**Small extracellular vesicles versus whole-cell lysate of human SW480 colorectal cancer cells (rows 1–265 of 1063)**

SW480 is a human colorectal adenocarcinoma cell line derived from a primary tumour. Small extracellular vesicles (exosomes) were purified from its culture medium by high-speed ultracentrifugation followed by density separation. They were compared with whole-cell lysate of the same cells. The comparison shows which proteins are enriched in or excluded from these vesicles relative to the cell, not changes in expression.

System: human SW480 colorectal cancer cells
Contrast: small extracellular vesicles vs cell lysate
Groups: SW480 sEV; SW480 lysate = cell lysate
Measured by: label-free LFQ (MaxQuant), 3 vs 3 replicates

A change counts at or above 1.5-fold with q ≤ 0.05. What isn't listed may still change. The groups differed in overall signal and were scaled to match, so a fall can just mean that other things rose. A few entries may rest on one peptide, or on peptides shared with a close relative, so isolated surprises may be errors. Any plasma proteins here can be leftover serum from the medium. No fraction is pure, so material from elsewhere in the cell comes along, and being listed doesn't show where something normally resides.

Of 1308 proteins compared, 521 were higher and 542 lower in “SW480 sEV” than in “SW480 lysate”.

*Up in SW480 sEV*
Unconventional myosin-Id (MYO1D) [O94832]: 1000×, 3/3 agree, q=8e-07; Unconventional myosin-Ic (MYO1C) [F5H6E2]: 820×, 3/3 agree, q=7e-05; Syntenin-1 (SDCBP) [O00560]: 290×, 3/3 agree, q=0.002; Epidermal growth factor receptor (EGFR) [P00533]: 250×, 3/3 agree, q=1e-05; Anoctamin-1 (ANO1) [Q5XXA6]: 240×, 3/3 agree, q=0.0001; Integrin alpha-6 (ITGA6) [P23229]: 240×, 3/3 agree, q=0.0002; Integrin beta-1 (ITGB1) [P05556]: 210×, 3/3 agree, q=0.0009; Integrin beta-4 (ITGB4) [P16144]: 210×, 3/3 agree, q=4e-05; Integrin alpha-V (ITGAV) [P06756]: 180×, 3/3 agree, q=5e-06; Solute carrier family 2, facilitated glucose transporter member 1 (SLC2A1) [P11166]: 170×, 3/3 agree, q=1e-07; Ephrin type-A receptor 2 (EPHA2) [P29317]: 160×, 3/3 agree, q=0.002; Dedicator of cytokinesis protein 9 (DOCK9) [A0A0A0MSY4]: 140×, 3/3 agree, q=0.0003.
EH domain-containing protein 4 (EHD4) [Q9H223]: 130×, 3/3 agree, q=2e-05; Protein Niban 2 (NIBAN2) [Q96TA1]: 110×, 3/3 agree, q=2e-05; Guanine nucleotide-binding protein subunit alpha-13 (GNA13) [Q14344]: 100×, 3/3 agree, q=1e-05; Integrin beta-5 (ITGB5) [P18084]: 98×, 3/3 agree, q=3e-05; CUB domain-containing protein 1 (CDCP1) [Q9H5V8]: 98×, 3/3 agree, q=4e-06; Epithelial cell adhesion molecule (EPCAM) [B5MCA4]: 88×, 3/3 agree, q=0.0001; Tyrosine-protein kinase (EC 2.7.10.2) (YES1) [J3QRU1]: 82×, 3/3 agree, q=0.0002; Guanine nucleotide-binding protein G(s) subunit alpha isoforms XLas (GNAS) [Q5JWF2]: 77×, 3/3 agree, q=1e-05; EH domain-containing protein 1 (EHD1) [Q9H4M9]: 76×, 3/3 agree, q=3e-05; Cytoplasmic FMR1-interacting protein 1 (CYFIP1) [Q7L576]: 74×, 3/3 agree, q=0.0005; BAR/IMD domain-containing adapter protein 2 (BAIAP2) [Q9UQB8]: 71×, 3/3 agree, q=5e-06; Synaptosomal-associated protein 23 (SNAP23) [O00161]: 70×, 3/3 agree, q=6e-05.
Plakophilin-3 (PKP3) [Q9Y446]: 69×, 3/3 agree, q=0.0001; Nck-associated protein 1 (NCKAP1) [Q9Y2A7]: 63×, 3/3 agree, q=8e-06; Protein NDRG1 (NDRG1) [Q92597]: 59×, 3/3 agree, q=2e-05; Disks large homolog 1 (DLG1) [Q12959]: 52×, 3/3 agree, q=5e-05; Tetraspanin (CD9) [A6NNI4]: 52×, 3/3 agree, q=0.0004; HLA class I histocompatibility antigen, A alpha chain (HLA-A) [P04439]: 48×, 3/3 agree, q=2e-06; Ras-related protein Ral-A (RALA) [P11233]: 35×, 3/3 agree, q=2e-05; Calcium-binding protein 39 (CAB39) [Q9Y376]: 35×, 3/3 agree, q=4e-06; Neutral amino acid transporter B(0) (SLC1A5) [Q15758]: 34×, 3/3 agree, q=8e-07; Beta-2-microglobulin (B2M) [P61769]: 32×, 3/3 agree, q=6e-05; Long-chain-fatty-acid--CoA ligase 4 (ACSL4) [O60488]: 32×, 3/3 agree, q=7e-05; Monocarboxylate transporter 4 (SLC16A3) [O15427]: 32×, 3/3 agree, q=0.0002.
Guanine nucleotide-binding protein G(q) subunit alpha (GNAQ) [P50148]: 32×, 3/3 agree, q=0.0005; Unconventional myosin-Ib (MYO1B) [E9PDF6]: 31×, 3/3 agree, q=0.0002; Plakophilin-2 (PKP2) [Q99959]: 31×, 3/3 agree, q=0.0004; Stimulated by retinoic acid gene 6 protein homolog (STRA6) [J3KQI6]: 30×, 3/3 agree, q=0.0002; Ras-related protein Ral-B (RALB) [P11234]: 29×, 3/3 agree, q=1e-05; Epidermal growth factor receptor kinase substrate 8 (EPS8) [Q12929]: 27×, 3/3 agree, q=7e-06; Guanine nucleotide-binding protein G(i) subunit alpha-3 (GNAI3) [P08754]: 26×, 3/3 agree, q=3e-05; Peripheral plasma membrane protein CASK (CASK) [O14936]: 26×, 3/3 agree, q=3e-05; Protein XRP2 (RP2) [O75695]: 26×, 3/3 agree, q=4e-05; GTPase KRas (KRAS) [P01116]: 25×, 3/3 agree, q=0.0003; Putative hydrolase DDAH2 (DDAH2) [O95865]: 25×, 3/3 agree, q=0.004; Tyrosine-protein kinase Lck (LCK) [P06239]: 24×, 3/3 agree, q=0.0007.
Liprin-beta-1 (PPFIBP1) [Q86W92]: 23×, 3/3 agree, q=1e-05; Annexin A6 (ANXA6) [P08133]: 23×, 3/3 agree, q=0.005; Kinesin-like protein KIF23 (KIF23) [Q02241]: 22×, 3/3 agree, q=0.0006; 4F2 cell-surface antigen heavy chain (SLC3A2) [F5GZS6]: 22×, 3/3 agree, q=8e-07; Sodium/potassium-transporting ATPase subunit beta-1 (ATP1B1) [P05026]: 20×, 3/3 agree, q=0.0005; Tight junction protein ZO-1 (TJP1) [A0A087X0K9]: 19×, 3/3 agree, q=6e-05; Sodium/potassium-transporting ATPase subunit alpha-1 (ATP1A1) [P05023]: 19×, 3/3 agree, q=7e-06; Epidermal growth factor receptor kinase substrate 8-like protein 2 (EPS8L2) [Q9H6S3]: 19×, 3/3 agree, q=6e-05; Cadherin-1 (CDH1) [P12830]: 19×, 3/3 agree, q=0.0009; Afadin (AFDN) [P55196]: 17×, 3/3 agree, q=0.0001; Programmed cell death protein 10 (PDCD10) [Q9BUL8]: 17×, 3/3 agree, q=0.0001; Sodium/potassium-transporting ATPase subunit beta-3 (ATP1B3) [P54709]: 16×, 3/3 agree, q=1e-05.
Membrane cofactor protein (CD46) [P15529]: 16×, 3/3 agree, q=2e-05; Exocyst complex component 2 (EXOC2) [Q96KP1]: 15×, 3/3 agree, q=0.0007; Guanine nucleotide-binding protein G(i) subunit alpha-2 (GNAI2) [P04899]: 15×, 3/3 agree, q=2e-05; Guanine nucleotide-binding protein G(I)/G(S)/G(T) subunit beta-1 (GNB1) [P62873]: 15×, 3/3 agree, q=1e-05; Synaptic vesicle membrane protein VAT-1 homolog (VAT1) [Q99536]: 15×, 3/3 agree, q=0.0008; Ras GTPase-activating-like protein IQGAP1 (IQGAP1) [P46940]: 15×, 3/3 agree, q=1e-05.

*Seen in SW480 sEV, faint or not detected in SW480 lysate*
Solute carrier family 2, facilitated glucose transporter member 3 (SLC2A3) [P11169]: 3/3 replicates; Tumor-associated calcium signal transducer 2 (TACSTD2) [P09758]: 3/3 replicates; Prostaglandin F2 receptor negative regulator (PTGFRN) [Q9P2B2]: 3/3 replicates; 5'-nucleotidase (NT5E) [P21589]: 3/3 replicates; Immunoglobulin superfamily member 8 (IGSF8) [Q969P0]: 3/3 replicates; CD44 antigen (CD44) [P16070]: 3/3 replicates; Lipolysis-stimulated lipoprotein receptor (LSR) [S4R3V8]: 3/3 replicates; Arrestin domain-containing protein 1 (ARRDC1) [Q8N5I2]: 3/3 replicates; Ephrin-B1 (EFNB1) [P98172]: 3/3 replicates; Cell surface glycoprotein MUC18 (MCAM) [P43121]: 3/3 replicates; Neutral amino acid transporter A (SLC1A4) [P43007]: 3/3 replicates; Integrin alpha-3 (ITGA3) [P26006]: 3/3 replicates; BAR/IMD domain-containing adapter protein 2-like 1 (BAIAP2L1) [Q9UHR4]: 3/3 replicates; CD63 antigen (CD63) [F8VV56]: 3/3 replicates; Choline transporter-like protein 1 (SLC44A1) [Q8WWI5]: 3/3 replicates; SLIT-ROBO Rho GTPase-activating protein 2 (SRGAP2 protein) (SRGAP2) [B7ZM87]: 3/3 replicates; Ras GTPase-activating-like protein IQGAP2 (IQGAP2) [Q13576]: 3/3 replicates.
Proteolipid protein 2 (PLP2) [Q04941]: 3/3 replicates; CD82 antigen (CD82) [P27701]: 3/3 replicates; HLA class I histocompatibility antigen, B alpha chain (HLA-B) [P01889]: 3/3 replicates; FERM, RhoGEF and pleckstrin domain-containing protein 1 (FARP1) [C9JME2]: 3/3 replicates; Melanotransferrin (MELTF) [P08582]: 3/3 replicates; Guanine nucleotide-binding protein G(I)/G(S)/G(O) subunit gamma-12 (GNG12) [Q9UBI6]: 3/3 replicates; Claudin (CLDN7) [K7EP40]: 3/3 replicates; Plexin-A1 (PLXNA1) [Q9UIW2]: 3/3 replicates; Neural cell adhesion molecule L1 (L1CAM) [P32004]: 3/3 replicates; Guanine nucleotide-binding protein subunit alpha-11 (GNA11) [P29992]: 3/3 replicates; Palmitoyltransferase ZDHHC5 (ZDHHC5) [Q9C0B5]: 3/3 replicates; Lactadherin (MFGE8) [Q08431]: 3/3 replicates; Plasma membrane calcium-transporting ATPase 4 (ATP2B4) [P23634]: 3/3 replicates; Tyrosine-protein kinase Fyn (FYN) [P06241]: 3/3 replicates; Urokinase plasminogen activator surface receptor (PLAUR) [Q03405]: 3/3 replicates; Receptor-type tyrosine-protein phosphatase alpha (PTPRA) [P18433]: 3/3 replicates; Trophoblast glycoprotein (TPBG) [Q13641]: 3/3 replicates.
CD276 antigen (CD276) [Q5ZPR3]: 3/3 replicates; Golgin subfamily A member 7 (GOLGA7) [Q7Z5G4]: 3/3 replicates; Ras-related protein Rap-2c (RAP2C) [Q9Y3L5]: 3/3 replicates; Cell adhesion molecule CEACAM1 (CEACAM1) [P13688]: 3/3 replicates; Erbin (ERBIN) [Q96RT1]: 3/3 replicates; Syntaxin-binding protein 1 (STXBP1) [P61764]: 3/3 replicates; Phospholipid scramblase 3 (PLSCR3) [Q9NRY6]: 3/3 replicates; Glypican-4 (GPC4) [O75487]: 3/3 replicates; Formin-like protein 2 (FMNL2) [Q96PY5]: 3/3 replicates; Choline transporter-like protein 2 (SLC44A2) [Q8IWA5]: 3/3 replicates; Syntaxin-binding protein 2 (STXBP2) [Q15833]: 3/3 replicates; Dedicator of cytokinesis protein 9 (DOCK9) [Q9BZ29]: 3/3 replicates; Anoctamin-6 (ANO6) [Q4KMQ2]: 3/3 replicates; High affinity cationic amino acid transporter 1 (SLC7A1) [P30825]: 3/3 replicates; Junctional adhesion molecule A (F11R) [Q9Y624]: 3/3 replicates; Discs, large homolog 3 (Neuroendocrine-dlg, Drosophila), isoform CRA_b (Disks large homolog 3) (DLG3) [Q5JUW8]: 3/3 replicates; Sodium-dependent multivitamin transporter (SLC5A6) [Q9Y289]: 3/3 replicates.
Calcium and integrin-binding protein 1 (CIB1) [Q99828]: 3/3 replicates; Leucine-rich repeat-containing protein 57 (LRRC57) [Q8N9N7]: 3/3 replicates; Rho-related GTP-binding protein RhoF (RHOF) [Q9HBH0]: 3/3 replicates; Na(+)/H(+) exchange regulatory cofactor NHE-RF2 (NHERF2) [Q15599]: 3/3 replicates; LIM domain and actin-binding protein 1 (LIMA1) [Q9UHB6]: 3/3 replicates; Exocyst complex component 7 (EXOC7) [Q9UPT5]: 3/3 replicates; Leukocyte surface antigen CD47 (CD47) [Q08722]: 3/3 replicates; POTE ankyrin domain family member E (POTEE) [Q6S8J3]: 3/3 replicates; SCARB1 protein (Scavenger receptor class B member 1) (SCARB1) [B7ZKQ9]: 3/3 replicates; Discoidin, CUB and LCCL domain-containing protein 2 (DCBLD2) [Q96PD2]: 3/3 replicates; Dystroglycan 1 (DAG1) [Q14118]: 3/3 replicates; Non-specific serine/threonine protein kinase (EC 2.7.11.1) (MARK2) [E9PC69]: 3/3 replicates; E3 ubiquitin-protein ligase TRIM23 (TRIM23) [P36406]: 3/3 replicates; G-protein-coupled receptor family C group 5 member C (GPRC5C) [A8MXZ4]: 3/3 replicates; Coxsackievirus and adenovirus receptor (CXADR) [P78310]: 3/3 replicates.

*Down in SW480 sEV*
60 kDa heat shock protein, mitochondrial (HSPD1) [P10809]: 1500×, 3/3 agree, q=0.0002; High mobility group protein B1 (HMGB1) [P09429]: 1000×, 3/3 agree, q=2e-05; Nucleolin (NCL) [P19338]: 790×, 2/2 agree, q=0.0008; Probable ATP-dependent RNA helicase DDX5 (DDX5) [J3KTA4]: 460×, 2/2 agree, q=5e-05; Vimentin (VIM) [P08670]: 370×, 3/3 agree, q=0.0001; Transcription intermediary factor 1-beta (TRIM28) [Q13263]: 320×, 2/2 agree, q=4e-06; X-ray repair cross-complementing protein 5 (XRCC5) [P13010]: 200×, 3/3 agree, q=2e-06; ATP-dependent RNA helicase A (DHX9) [Q08211]: 200×, 3/3 agree, q=1e-06; Splicing factor 3B subunit 3 (SF3B3) [Q15393]: 190×, 2/2 agree, q=2e-05; Prelamin-A/C (LMNA) [P02545]: 170×, 3/3 agree, q=0.0001; Neutral alpha-glucosidase AB (GANAB) [Q14697]: 170×, 3/3 agree, q=1e-05; X-ray repair cross-complementing protein 6 (XRCC6) [P12956]: 170×, 3/3 agree, q=6e-05; Heterogeneous nuclear ribonucleoprotein U (HNRNPU) [Q00839]: 140×, 3/3 agree, q=0.0002; Protein disulfide-isomerase A3 (PDIA3) [P30101]: 120×, 3/3 agree, q=1e-05; 10 kDa heat shock protein, mitochondrial (HSPE1) [P61604]: 110×, 2/2 agree, q=0.006; Nucleophosmin (NPM1) [P06748]: 95×, 3/3 agree, q=0.0007; Heterogeneous nuclear ribonucleoprotein A0 (HNRNPA0) [Q13151]: 92×, 2/2 agree, q=8e-06; Spliceosome RNA helicase DDX39B (DDX39B) [Q13838]: 77×, 2/2 agree, q=2e-05; Interleukin enhancer-binding factor 2 (cDNA FLJ51660, highly similar to Interleukin enhancer-binding factor 2) (ILF2) [B4DY09]: 74×, 3/3 agree, q=1e-05; Heterogeneous nuclear ribonucleoprotein H (HNRNPH1) [G8JLB6]: 68×, 3/3 agree, q=5e-05; Protein disulfide-isomerase (P4HB) [P07237]: 65×, 3/3 agree, q=6e-05; Polypyrimidine tract-binding protein 1 (PTBP1) [P26599]: 63×, 3/3 agree, q=6e-05; Lysine--tRNA ligase (KARS1) [Q15046]: 62×, 3/3 agree, q=1e-05; Heterogeneous nuclear ribonucleoprotein A3 (HNRNPA3) [P51991]: 61×, 3/3 agree, q=4e-06; Endoplasmic reticulum chaperone BiP (HSPA5) [P11021]: 55×, 3/3 agree, q=5e-06; ATP-dependent RNA helicase DHX15 (DHX15) [O43143]: 55×, 2/2 agree, q=2e-05; Heterogeneous nuclear ribonucleoproteins A2/B1 (HNRNPA2B1) [P22626]: 52×, 3/3 agree, q=8e-05; ELAV-like protein 1 (ELAVL1) [Q15717]: 47×, 2/2 agree, q=3e-05; Heterogeneous nuclear ribonucleoprotein R (HNRNPR) [O43390]: 46×, 3/3 agree, q=2e-05; Heterogeneous nuclear ribonucleoproteins C1/C2 (HNRNPC) [G3V4W0]: 44×, 3/3 agree, q=0.0001.
Single-stranded DNA-binding protein, mitochondrial (SSBP1) [Q04837]: 43×, 3/3 agree, q=3e-05; Y-box-binding protein 1 (YBX1) [P67809]: 43×, 3/3 agree, q=0.003; Citrate synthase (CS) [B4DJV2]: 37×, 3/3 agree, q=4e-06; Histone H1.5 (H1-5) [P16401]: 37×, 3/3 agree, q=0.0006; 40S ribosomal protein S5 (RPS5) [M0R0F0]: 37×, 3/3 agree, q=0.0005; Non-selective voltage-gated ion channel VDAC1 (VDAC1) [P21796]: 34×, 3/3 agree, q=0.008; Large ribosomal subunit protein P2 (RPLP2) [P05387]: 33×, 3/3 agree, q=0.002; Heterogeneous nuclear ribonucleoprotein A/B (HNRNPAB) [D6R9P3]: 32×, 2/2 agree, q=6e-05; Small nuclear ribonucleoprotein Sm D3 (SNRPD3) [P62318]: 31×, 2/2 agree, q=0.0001; Stress-70 protein, mitochondrial (HSPA9) [P38646]: 31×, 2/2 agree, q=2e-05; Heterogeneous nuclear ribonucleoprotein D0 (HNRNPD) [Q14103]: 30×, 3/3 agree, q=2e-05; Deoxyuridine 5'-triphosphate nucleotidohydrolase, mitochondrial (DUT) [P33316]: 28×, 3/3 agree, q=7e-05; Malate dehydrogenase, mitochondrial (MDH2) [P40926]: 27×, 3/3 agree, q=0.002; Endoplasmin (HSP90B1) [P14625]: 27×, 3/3 agree, q=7e-05; Small nuclear ribonucleoprotein-associated protein N (SNRPN) [J3QLE5]: 25×, 2/2 agree, q=7e-05; Small nuclear ribonucleoprotein Sm D2 (SNRPD2) [P62316]: 25×, 3/3 agree, q=4e-05; Serine/arginine-rich-splicing factor 1 (Splicing factor, arginine/serine-rich 1 (Splicing factor 2, alternate splicing factor), isoform CRA_g) (SRSF1) [J3KTL2]: 25×, 2/2 agree, q=6e-05; Serpin H1 (SERPINH1) [P50454]: 23×, 3/3 agree, q=8e-05; Keratin, type I cytoskeletal 18 (KRT18) [P05783]: 23×, 3/3 agree, q=6e-05; Histone H1.2 (H1-2) [P16403]: 22×, 3/3 agree, q=0.0009; Ras GTPase-activating protein-binding protein 1 (G3BP1) [Q13283]: 22×, 3/3 agree, q=0.0004; Cysteine and histidine-rich domain-containing protein 1 (CHORDC1) [Q9UHD1]: 22×, 2/2 agree, q=2e-05; Keratin, type I cytoskeletal 19 (KRT19) [P08727]: 22×, 3/3 agree, q=0.0001; Heterogeneous nuclear ribonucleoprotein K (HNRNPK) [P61978]: 21×, 3/3 agree, q=1e-05; Small ribosomal subunit protein eS10 (RPS10) [P46783]: 20×, 2/2 agree, q=4e-05; Valine--tRNA ligase (VARS1) [P26640]: 20×, 2/2 agree, q=7e-05; Eukaryotic translation initiation factor 3 subunit C (EIF3C) [Q99613]: 20×, 2/2 agree, q=2e-05; Leucine-rich repeat-containing protein 59 (LRRC59) [Q96AG4]: 19×, 3/3 agree, q=0.002; Phosphoribosylformylglycinamidine synthase (PFAS) [O15067]: 18×, 2/2 agree, q=0.0002; DNA-dependent protein kinase catalytic subunit (PRKDC) [P78527]: 17×, 3/3 agree, q=0.002.
Stalled ribosome sensor GCN1 (GCN1) [Q92616]: 16×, 3/3 agree, q=0.0003; Heterogeneous nuclear ribonucleoprotein A1 (HNRNPA1) [F8W6I7]: 15×, 3/3 agree, q=2e-05; Small nuclear ribonucleoprotein Sm D1 (SNRPD1) [P62314]: 15×, 3/3 agree, q=5e-05; Eukaryotic translation initiation factor 4 gamma 1 (EIF4G1) [E7EX73]: 15×, 2/2 agree, q=0.0002; Calnexin (CANX) [P27824]: 14×, 2/2 agree, q=2e-05; Coatomer subunit beta (COPB1) [P53618]: 13×, 2/2 agree, q=4e-05.

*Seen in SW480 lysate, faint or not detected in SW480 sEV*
ATP synthase F(1) complex subunit beta, mitochondrial (ATP5F1B) [P06576]: 3/3 replicates; Serine hydroxymethyltransferase, mitochondrial (SHMT2) [P34897]: 3/3 replicates; Nucleolar RNA helicase 2 (DDX21) [Q9NR30]: 3/3 replicates; Splicing factor, proline- and glutamine-rich (SFPQ) [P23246]: 3/3 replicates; Matrin-3 (MATR3) [A0A0R4J2E8]: 3/3 replicates; Protein disulfide-isomerase A4 (PDIA4) [P13667]: 3/3 replicates; Pre-mRNA-processing-splicing factor 8 (PRPF8) [Q6P2Q9]: 3/3 replicates; Elongation factor Tu, mitochondrial (TUFM) [P49411]: 3/3 replicates; Dolichyl-diphosphooligosaccharide--protein glycosyltransferase subunit 1 (RPN1) [P04843]: 3/3 replicates; Histone-binding protein RBBP4 (RBBP4) [Q09028]: 3/3 replicates; 3-hydroxyacyl-CoA dehydrogenase type-2 (HSD17B10) [Q99714]: 3/3 replicates; RNA-binding motif protein, X chromosome (RBMX) [H0Y6E7]: 3/3 replicates; DNA replication licensing factor MCM3 (MCM3) [P25205]: 3/3 replicates; Far upstream element-binding protein 1 (FUBP1) [Q96AE4]: 3/3 replicates; rRNA 2'-O-methyltransferase fibrillarin (FBL) [P22087]: 3/3 replicates; High mobility group protein B2 (HMGB2) [P26583]: 3/3 replicates; Pre-mRNA-processing factor 19 (PRPF19) [Q9UMS4]: 3/3 replicates; U5 small nuclear ribonucleoprotein 200 kDa helicase (SNRNP200) [O75643]: 3/3 replicates; Glutamate dehydrogenase 1, mitochondrial (GLUD1) [P00367]: 3/3 replicates; Protein RCC2 (RCC2) [Q9P258]: 3/3 replicates; DNA replication licensing factor MCM6 (MCM6) [Q14566]: 3/3 replicates; FACT complex subunit SSRP1 (SSRP1) [Q08945]: 3/3 replicates; Dolichyl-diphosphooligosaccharide--protein glycosyltransferase subunit 2 (RPN2) [P04844]: 3/3 replicates; Nuclear autoantigenic sperm protein (NASP) [P49321]: 3/3 replicates; DNA replication licensing factor MCM2 (MCM2) [P49736]: 3/3 replicates; Lamin-B1 (LMNB1) [P20700]: 3/3 replicates; DNA replication licensing factor MCM7 (MCM7) [P33993]: 3/3 replicates; SERPINE1 mRNA-binding protein 1 (SERBP1) [Q8NC51]: 3/3 replicates; Acidic leucine-rich nuclear phosphoprotein 32 family member B (ANP32B) [Q92688]: 3/3 replicates; THO complex subunit 4 (ALYREF) [Q86V81]: 3/3 replicates.
Glucosidase 2 subunit beta (PRKCSH) [K7ELL7]: 3/3 replicates; Nestin (NES) [P48681]: 3/3 replicates; Far upstream element-binding protein 2 (KHSRP) [Q92945]: 3/3 replicates; 116 kDa U5 small nuclear ribonucleoprotein component (EFTUD2) [Q15029]: 3/3 replicates; Very long-chain specific acyl-CoA dehydrogenase, mitochondrial (ACADVL) [P49748]: 3/3 replicates; Solute carrier family 25 member 3 (SLC25A3) [Q00325]: 3/3 replicates; Heterogeneous nuclear ribonucleoprotein U-like protein 2 (HNRNPUL2) [Q1KMD3]: 3/3 replicates; Hepatoma-derived growth factor (HDGF) [P51858]: 3/3 replicates; DNA replication licensing factor MCM5 (MCM5) [P33992]: 3/3 replicates; Nuclear pore complex protein Nup205 (NUP205) [Q92621]: 3/3 replicates; Trifunctional enzyme subunit alpha, mitochondrial (HADHA) [P40939]: 3/3 replicates; Apoptosis-inducing factor 1, mitochondrial (AIFM1) [O95831]: 3/3 replicates; Heat shock protein 75 kDa, mitochondrial (TRAP1) [Q12931]: 3/3 replicates; General transcription factor II-I (GTF2I) [P78347]: 3/3 replicates; Splicing factor 3B subunit 2 (SF3B2) [E9PPJ0]: 3/3 replicates; Splicing factor U2AF 65 kDa subunit (U2AF2) [K7ENG2]: 3/3 replicates; Serine/arginine-rich-splicing factor 7 (Splicing factor, arginine/serine-rich 7, 35kDa, isoform CRA_a) (SRSF7) [A0A0B4J1Z1]: 3/3 replicates; Histone H2A type 1-C (H2AC6) [Q93077]: 3/3 replicates; S-adenosylmethionine synthase isoform type-2 (MAT2A) [P31153]: 3/3 replicates; Delta-1-pyrroline-5-carboxylate synthase (ALDH18A1) [P54886]: 3/3 replicates; Eukaryotic initiation factor 4A-III (EIF4A3) [P38919]: 3/3 replicates; KH domain-containing, RNA-binding, signal transduction-associated protein 1 (KHDRBS1) [Q07666]: 3/3 replicates; Enhancer of rudimentary homolog (ERH) [P84090]: 3/3 replicates; RNA-binding protein FUS (FUS) [P35637]: 3/3 replicates; ATP synthase peripheral stalk subunit OSCP, mitochondrial (ATP5PO) [P48047]: 3/3 replicates; U2 small nuclear ribonucleoprotein A' (SNRPA1) [P09661]: 3/3 replicates; Chromodomain-helicase-DNA-binding protein 4 (CHD4) [F5GWX5]: 3/3 replicates; Electron transfer flavoprotein subunit alpha, mitochondrial (ETFA) [P13804]: 3/3 replicates; Cleavage and polyadenylation specificity factor subunit 5 (NUDT21) [O43809]: 3/3 replicates; Dihydrolipoyl dehydrogenase, mitochondrial (DLD) [P09622]: 3/3 replicates.
Ribosomal L1 domain-containing protein 1 (RSL1D1) [O76021]: 3/3 replicates; Regulator of chromosome condensation (RCC1) [P18754]: 3/3 replicates; Serine/arginine-rich-splicing factor 2 (SRSF2) [J3QL05]: 3/3 replicates; Monofunctional C1-tetrahydrofolate synthase, mitochondrial (MTHFD1L) [A0A087WVM4]: 3/3 replicates; Nucleolar protein 58 (NOP58) [Q9Y2X3]: 3/3 replicates; 5'-3' exoribonuclease 2 (XRN2) [Q9H0D6]: 3/3 replicates; Sarcoplasmic/endoplasmic reticulum calcium ATPase 2 (ATP2A2) [P16615]: 3/3 replicates.

Proteins higher in the vesicles include the exosome markers syntenin-1 (SDCBP), CD9 and TSG101, together with many plasma membrane proteins such as integrins, EGFR, EPCAM and EPHA2. Proteins lower in the vesicles are largely nuclear, many of them RNA-binding, along with mitochondrial chaperones (HSPD1, HSPE1) and endoplasmic reticulum residents (HSPA5, CANX, PDIA3). This is the depletion expected for a vesicle fraction with little cellular debris.